# Bordetella pertussis BP1256 Carboxymethylenebutenolidase

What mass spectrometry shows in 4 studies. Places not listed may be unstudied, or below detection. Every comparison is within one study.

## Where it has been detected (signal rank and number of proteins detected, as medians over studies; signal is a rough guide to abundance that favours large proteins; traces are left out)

- cultured cells: #620 of 1500 (3 studies, 600 to 1600)

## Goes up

- JN1 rplN 5'-UTR mutant vs wild type, in Bordetella pertussis Tohama I bacterial cells grown in Stainer-Scholte medium: 1.7-fold (n=3)
- 50 mM MgSO4 modulating conditions vs non-modulating conditions, in wild type, in Bordetella pertussis Tohama I cells grown in Stainer-Scholte medium: 1.8-fold (n=5)

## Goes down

- hfq deletion vs wild type, both in iron-depleted medium, in Bordetella pertussis Tohama I cultured in Steiner-Scholte medium: quantified only in WT iron-depleted (n=4)